# Vitis vinifera VIT_11s0052g00670, HP domain-containing protein

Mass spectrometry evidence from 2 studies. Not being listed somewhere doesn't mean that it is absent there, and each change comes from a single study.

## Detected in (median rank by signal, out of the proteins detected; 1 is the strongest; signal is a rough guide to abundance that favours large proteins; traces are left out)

leaf petiole (Vitis vinifera with Grapevine red blotch virus)  #700 of 4000 (1 study)
leaf petiole  #940 of 3900 (1 study)
berry skin (Vitis vinifera with Vitis berlandieri with Vitis riparia)  #510 of 1000 (1 study)
young leaf  #800 of 2400 (1 study)
young leaf (Vitis vinifera with Grapevine red blotch virus)  #870 of 2400 (1 study)
berry skin (Vitis vinifera with Vitis labrusca)  #560 of 820 (1 study)
berry skin  #630 of 1000 (1 study)
leaf (Vitis vinifera with Grapevine red blotch virus)  #1700 of 3000 (1 study)
leaf  #2000 of 2900 (1 study)